# KIF21A (Uncharacterized protein) in Gallus gallus

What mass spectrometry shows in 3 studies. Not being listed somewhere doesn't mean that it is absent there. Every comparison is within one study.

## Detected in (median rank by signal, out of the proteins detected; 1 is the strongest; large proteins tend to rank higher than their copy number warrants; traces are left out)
brain [#1500 of 6300 (1 study)]
liver [#1400 of 5300 (1 study)]
chondrogenic micromass culture [#1700 of 5900 (1 study)]

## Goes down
chondrogenic micromass cultures from chicken embryonic limb bud chondroprogenitor cells; day 15 vs day 1 of chondrogenic culture: 2.7-fold (n=3)
chondrogenic micromass cultures from chicken embryonic limb bud chondroprogenitor cells; day 6 vs day 1 of chondrogenic culture: 1.7-fold (n=3)